== Rho GTPase-activating protein 35 (ARHGAP35) in Sus scrofa ==

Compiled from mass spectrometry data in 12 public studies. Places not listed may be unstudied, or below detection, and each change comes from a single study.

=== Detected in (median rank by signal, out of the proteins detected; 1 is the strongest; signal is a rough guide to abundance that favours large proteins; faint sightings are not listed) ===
caudate nucleus [rank 640 of 5100 (1 study)]
granulosa cells [rank 820 of 4300 (1 study)]
cerebral cortex [rank 1100 of 4600 (1 study)]
left ventricle [rank 2200 of 5000 (1 study)]
liver [rank 2400 of 5600 (1 study)]
right ventricle [rank 2300 of 5000 (1 study)]
right atrium [rank 2400 of 5200 (1 study)]
left atrium [rank 2500 of 5200 (1 study)]
pituitary gland [rank 3000 of 6400 (1 study)]
pancreatic ductal organoids [rank 3400 of 8300 (1 study)]
anterior pituitary cells [rank 3100 of 6400 (1 study)]
pancreas [rank 3200 of 6500 (2 studies, 2700 to 3700)]
lung [rank 3200 of 4600 (1 study)]
longissimus dorsi muscle [rank 3500 of 5100 (1 study)]
lung [rank 3900 of 6100 (1 study)]